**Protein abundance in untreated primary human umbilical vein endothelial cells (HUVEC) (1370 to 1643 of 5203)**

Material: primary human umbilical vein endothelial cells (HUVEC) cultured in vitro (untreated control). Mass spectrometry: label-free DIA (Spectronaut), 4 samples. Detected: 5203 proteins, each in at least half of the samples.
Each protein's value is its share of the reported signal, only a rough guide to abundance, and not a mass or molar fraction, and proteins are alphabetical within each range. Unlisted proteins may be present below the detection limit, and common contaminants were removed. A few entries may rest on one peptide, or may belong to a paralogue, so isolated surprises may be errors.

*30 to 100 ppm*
ATP-binding cassette sub-family F member 2 (ABCF2); Medium-chain specific acyl-CoA dehydrogenase, mitochondrial (ACADM); Golgi resident protein GCP60 (ACBD3); Peroxisomal acyl-coenzyme A oxidase 1 (ACOX1); Low molecular weight phosphotyrosine protein phosphatase (ACP1); Alpha-adducin (ADD1); Adenylosuccinate lyase (ADSL); Actin filament-associated protein 1 (AFAP1); S-adenosylhomocysteine hydrolase-like protein 1 (AHCYL1); Aminoacyl tRNA synthase complex-interacting multifunctional protein 2 (AIMP2); Aflatoxin B1 aldehyde reductase member 2 (AKR7A2); AP-2 complex subunit sigma (AP2S1); Apoptotic protease-activating factor 1 (APAF1); Acylamino-acid-releasing enzyme (APEH).
ADP-ribosylation factor-like protein 1 (ARL1); Armadillo repeat-containing X-linked protein 2 (ARMCX2); Actin-related protein 2/3 complex subunit 5-like protein (ARPC5L); Activating signal cointegrator 1 complex subunit 3 (ASCC3); Aspartyl/asparaginyl beta-hydroxylase (ASPH); Copper transport protein ATOX1 (ATOX1); V-type proton ATPase subunit C 1 (ATP6V1C1); V-type proton ATPase subunit E 1 (ATP6V1E1); V-type proton ATPase subunit H (ATP6V1H); BAG family molecular chaperone regulator 3 (BAG3); Large proline-rich protein BAG6 (BAG6); Bcl-2-associated transcription factor 1 (BCLAF1); Protein bicaudal D homolog 2 (BICD2); Biliverdin reductase A (BLVRA).
Cytoplasmic tyrosine-protein kinase BMX (BMX); BolA-like protein 2 (BOLA2); Transcription factor BTF3 homolog 4 (BTF3L4); UPF0696 protein C11orf68 (C11orf68); Caspase-3 (CASP3); Catalase (CAT); Carbonyl reductase [NADPH] 3 (CBR3); PAT complex subunit CCDC47 (CCDC47); CD109 antigen (CD109); CD99 antigen (CD99); Cyclin-dependent kinase 11A (CDK11A); Cyclin-dependent kinase 17 (CDK17); Cofilin-2 (CFL2); Cold-inducible RNA-binding protein (CIRBP).
C-type lectin domain family 14 member A (CLEC14A); Protein canopy homolog 2 (CNPY2); Conserved oligomeric Golgi complex subunit 4 (COG4); COP9 signalosome complex subunit 3 (COPS3); Cytochrome c oxidase subunit 7A2, mitochondrial (COX7A2); Cleavage and polyadenylation specificity factor subunit 1 (CPSF1); Tyrosine-protein kinase CSK (CSK); Casein kinase II subunit alpha' (CSNK2A2); Casein kinase II subunit beta (CSNK2B); Cleavage stimulation factor subunit 2 (CSTF2); C-terminal-binding protein 2 (CTBP2); Lysosomal protective protein (CTSA); Cullin-2 (CUL2); Protein CutA (CUTA).
ATP-dependent RNA helicase DDX18 (DDX18); ATP-dependent RNA helicase DDX19A (DDX19A); Probable ATP-dependent RNA helicase DDX23 (DDX23); ATP-dependent RNA helicase DHX30 (DHX30); DnaJ homolog subfamily C member 3 (DNAJC3); DnaJ homolog subfamily C member 9 (DNAJC9); Dedicator of cytokinesis protein 6 (DOCK6); Dolichol-phosphate mannosyltransferase subunit 1 (DPM1); Developmentally-regulated GTP-binding protein 1 (DRG1); Deoxyuridine 5'-triphosphate nucleotidohydrolase, mitochondrial (DUT); Dynein light chain 1, cytoplasmic (DYNLL1); Delta(3,5)-Delta(2,4)-dienoyl-CoA isomerase, mitochondrial (ECH1); Enhancer of mRNA-decapping protein 4 (EDC4); Endothelial differentiation-related factor 1 (EDF1).
Elongation factor 1-alpha 2 (EEF1A2); Elongation factor-like GTPase 1 (EFL1); Eukaryotic translation initiation factor 1 (EIF1); Eukaryotic translation initiation factor 3 subunit J (EIF3J); Eukaryotic translation initiation factor 3 subunit K (EIF3K); Eukaryotic translation initiation factor 4E (EIF4E); Eukaryotic translation initiation factor 5 (EIF5); Ribosomal RNA small subunit methyltransferase NEP1 (EMG1); ELKS/Rab6-interacting/CAST family member 1 (ERC1); DNA excision repair protein ERCC-5 (ERCC5); Erlin-2 (ERLIN2); Exocyst complex component 3 (EXOC3); Exocyst complex component 5 (EXOC5); Oxaloacetate tautomerase FAHD1, mitochondrial (FAHD1).
FAD synthase (FLAD1); Polypeptide N-acetylgalactosaminyltransferase 2 (GALNT2); Glutamine amidotransferase-like class 1 domain-containing protein 3, mitochondrial (GATD3); Golgi-specific brefeldin A-resistance guanine nucleotide exchange factor 1 (GBF1); Gem-associated protein 5 (GEMIN5); GDP-mannose 4,6 dehydratase (GMDS); Guanine nucleotide-binding protein G(I)/G(S)/G(T) subunit beta-2 (GNB2); Golgin subfamily A member 4 (GOLGA4); Golgi reassembly-stacking protein 2 (GORASP2); Glyoxylate reductase/hydroxypyruvate reductase (GRHPR); GrpE protein homolog 1, mitochondrial (GRPEL1); Glutathione reductase, mitochondrial (GSR); Histone H1.1 (H1-1); Histone H1.10 (H1-10).
Very-long-chain (3R)-3-hydroxyacyl-CoA dehydratase 3 (HACD3); Hematopoietic lineage cell-specific protein (HCLS1); Histone deacetylase 1 (HDAC1); Putative heat shock protein HSP 90-beta 4 (HSP90AB4P); Isocitrate dehydrogenase [NAD] subunit alpha, mitochondrial (IDH3A); Interferon-induced transmembrane protein 3 (IFITM3); 2-hydroxyacyl-CoA lyase 2 (ILVBL); U3 small nucleolar ribonucleoprotein protein IMP4 (IMP4); Inverted formin-2 (INF2); Ubiquitin-like protein ISG15 (ISG15); Inositol 1,4,5-trisphosphate-gated calcium channel ITPR3 (ITPR3); Katanin p60 ATPase-containing subunit A-like 2 (KATNAL2); Kinesin light chain 1 (KLC1); Importin subunit alpha-3 (KPNA4).
Importin subunit alpha-7 (KPNA6); Ragulator complex protein LAMTOR1 (LAMTOR1); Galectin-3 (LGALS3); Leucyl-cystinyl aminopeptidase (LNPEP); Lipoma-preferred partner (LPP); Volume-regulated anion channel subunit LRRC8A (LRRC8A); U6 snRNA-associated Sm-like protein LSm2 (LSM2); Latexin (LXN); Protein mago nashi homolog 2 (MAGOHB); Microtubule-associated protein 1 light chain 3 beta 2 (MAP1LC3B2/MAP1LC3B); Microtubule-associated protein 1S (MAP1S); Mitogen-activated protein kinase kinase kinase 5 (MAP3K5); Malignant T-cell-amplified sequence 1 (MCTS1); Calcium uniporter protein, mitochondrial (MCU).
Protein MEMO1 (MEMO1); Protein MGARP (MGARP); Multimerin-1 (MMRN1); MMS19 nucleotide excision repair protein homolog (MMS19); U3 small nucleolar ribonucleoprotein protein MPP10 (MPHOSPH10); 3-mercaptopyruvate sulfurtransferase (MPST); Large ribosomal subunit protein bL12m (MRPL12); Large ribosomal subunit protein uL13m (MRPL13); Small ribosomal subunit protein mS27 (MRPS27); Small ribosomal subunit protein mS31 (MRPS31); Metastasis-associated protein MTA2 (MTA2); Bifunctional methylenetetrahydrofolate dehydrogenase/cyclohydrolase, mitochondrial (MTHFD2); Exosome RNA helicase MTR4 (MTREX); Unconventional myosin-X (MYO10).
NAD(P)H-hydrate epimerase (NAXE); Nuclear cap-binding protein subunit 1 (NCBP1); BOS complex subunit NCLN (NCLN); NADH dehydrogenase [ubiquinone] 1 alpha subcomplex subunit 13 (NDUFA13); NADH dehydrogenase [ubiquinone] 1 alpha subcomplex subunit 8 (NDUFA8); NADH dehydrogenase [ubiquinone] 1 alpha subcomplex subunit 9, mitochondrial (NDUFA9); NADH dehydrogenase [ubiquinone] 1 beta subcomplex subunit 9 (NDUFB9); NADH dehydrogenase [ubiquinone] flavoprotein 1, mitochondrial (NDUFV1); NADH dehydrogenase [ubiquinone] flavoprotein 2, mitochondrial (NDUFV2); Ubiquitin-like protein NEDD8 (NEDD8); Ribosome quality control complex subunit NEMF (NEMF); Protein NipSnap homolog 1 (NIPSNAP1); Protein NipSnap homolog 3A (NIPSNAP3A); Nucleolar protein 6 (NOL6).
Nucleolar and coiled-body phosphoprotein 1 (NOLC1); Nardilysin (NRDC); 5'-nucleotidase domain-containing protein 2 (NT5DC2); Diphosphoinositol polyphosphate phosphohydrolase 2 (NUDT4); Nuclear pore complex protein Nup107 (NUP107); Nuclear pore complex protein Nup160 (NUP160); Nuclear pore complex protein Nup214 (NUP214); Nucleoporin p54 (NUP54); Protein O-GlcNAcase (OGA); Mitochondrial inner membrane protein OXA1L (OXA1L); Prolyl 3-hydroxylase 3 (P3H3); Polyadenylate-binding protein 2 (PABPN1); Platelet-activating factor acetylhydrolase IB subunit alpha1 (PAFAH1B3); Bifunctional 3'-phosphoadenosine 5'-phosphosulfate synthase 1 (PAPSS1).
Phosphoenolpyruvate carboxykinase [GTP], mitochondrial (PCK2); 28 kDa heat- and acid-stable phosphoprotein (PDAP1); Programmed cell death protein 10 (PDCD10); Programmed cell death protein 4 (PDCD4); Programmed cell death protein 6 (PDCD6); Phosducin-like protein 3 (PDCL3); PDZ and LIM domain protein 4 (PDLIM4); Sister chromatid cohesion protein PDS5 homolog A (PDS5A); Prefoldin subunit 1 (PFDN1); ATP-dependent 6-phosphofructokinase, muscle type (PFKM); Serine/threonine-protein phosphatase PGAM5, mitochondrial (PGAM5); Phosphatidylinositol-binding clathrin assembly protein (PICALM); Peptidyl-prolyl cis-trans isomerase NIMA-interacting 1 (PIN1); Phosphatidylinositol transfer protein alpha isoform (PITPNA).
1-phosphatidylinositol 4,5-bisphosphate phosphodiesterase gamma-1 (PLCG1); 1-phosphatidylinositol 4,5-bisphosphate phosphodiesterase eta-1 (PLCH1); Phospholipase D1 (PLD1); Protein PML (PML); Phosphomannomutase 2 (PMM2); Polyribonucleotide nucleotidyltransferase 1, mitochondrial (PNPT1); Podocalyxin (PODXL); Protein O-glucosyltransferase 3 (POGLUT3); DNA-directed RNA polymerase I subunit RPA1 (POLR1A); DNA-directed RNA polymerase II subunit RPB1 (POLR2A); NADPH--cytochrome P450 reductase (POR); Inorganic pyrophosphatase 2, mitochondrial (PPA2); Liprin-beta-1 (PPFIBP1); Serine/threonine-protein phosphatase PP1-beta catalytic subunit (PPP1CB).
Protein phosphatase 1 regulatory subunit 7 (PPP1R7); Serine/threonine-protein phosphatase 5 (PPP5C); PR domain zinc finger protein 2 (PRDM2); cAMP-dependent protein kinase catalytic subunit alpha (PRKACA); Pre-mRNA-processing factor 6 (PRPF6); Ribose-phosphate pyrophosphokinase 1 (PRPS1); Protein PRRC2C (PRRC2C); PC4 and SFRS1-interacting protein (PSIP1); 26S proteasome non-ATPase regulatory subunit 10 (PSMD10); Serine/threonine-protein phosphatase 2A activator (PTPA); Tyrosine-protein phosphatase non-receptor type 1 (PTPN1); Tyrosine-protein phosphatase non-receptor type 11 (PTPN11); Pentraxin-related protein PTX3 (PTX3); Glycogen phosphorylase, muscle form (PYGM).
Rap1 GTPase-GDP dissociation stimulator 1 (RAP1GDS1); Histone-binding protein RBBP4 (RBBP4); RNA-binding protein 12 (RBM12); RNA-binding protein 4 (RBM4); Transcription factor p65 (RELA); Oligoribonuclease, mitochondrial (REXO2); RanBP2-like and GRIP domain-containing protein 3 (RGPD3); Rho-associated protein kinase 2 (ROCK2); RRP12-like protein (RRP12); Scaffold attachment factor B1 (SAFB); Scaffold attachment factor B2 (SAFB2); Sorting and assembly machinery component 50 homolog (SAMM50); SAP domain-containing ribonucleoprotein (SARNP); Secernin-1 (SCRN1).
Protein sel-1 homolog 1 (SEL1L); Sentrin-specific protease 2 (SENP2); Endophilin-B1 (SH3GLB1); SH3 and PX domain-containing protein 2B (SH3PXD2B); SH3 and multiple ankyrin repeat domains protein 3 (SHANK3); Structural maintenance of chromosomes protein 1A (SMC1A); Structural maintenance of chromosomes protein 2 (SMC2); WD40 repeat-containing protein SMU1 (SMU1); U5 small nuclear ribonucleoprotein 40 kDa protein (SNRNP40); SNW domain-containing protein 1 (SNW1); Protein SON (SON); SPARC (SPARC); Signal peptidase complex subunit 3 (SPCS3); Serine palmitoyltransferase 1 (SPTLC1).
Serine palmitoyltransferase 2 (SPTLC2); Signal recognition particle receptor subunit alpha (SRPRA); Signal recognition particle receptor subunit beta (SRPRB); Serine/arginine repetitive matrix protein 1 (SRRM1); Double-stranded RNA-binding protein Staufen homolog 1 (STAU1); Syntaxin-7 (STX7); Succinate--CoA ligase [ADP-forming] subunit beta, mitochondrial (SUCLA2); Sulfotransferase 1E1 (SULT1E1); Transcription elongation factor SPT5 (SUPT5H); Supervillin (SVIL); Symplekin (SYMPK); Nesprin-2 (SYNE2); Synaptopodin (SYNPO); Tubulin-folding cofactor B (TBCB).
Transcription elongation regulator 1 (TCERG1); Transcriptional enhancer factor TEF-1 (TEAD1/TEAD4/TEAD2/…); Testin (TES); THO complex subunit 2 (THOC2); Cytotoxic granule associated RNA binding protein TIA1 (TIA1); Tyrosine-protein kinase receptor Tie-1 (TIE1); Fructose-2,6-bisphosphatase TIGAR (TIGAR); Transmembrane emp24 domain-containing protein 7 (TMED7); Protein O-mannosyl-transferase TMTC3 (TMTC3); 182 kDa tankyrase-1-binding protein (TNKS1BP1); Translocating chain-associated membrane protein 1 (TRAM1); E3 ubiquitin-protein ligase TRIP12 (TRIP12); Nucleolar transcription factor 1 (UBTF); UBX domain-containing protein 1 (UBXN1).
Ubiquitin recognition factor in ER-associated degradation protein 1 (UFD1); E3 UFM1-protein ligase 1 (UFL1); Cytochrome b-c1 complex subunit 7 (UQCRB); Vacuolar protein sorting-associated protein 4B (VPS4B); WASH complex subunit 5 (WASHC5); WD repeat-containing protein 3 (WDR3); Exportin-5 (XPO5); Exportin-T (XPOT).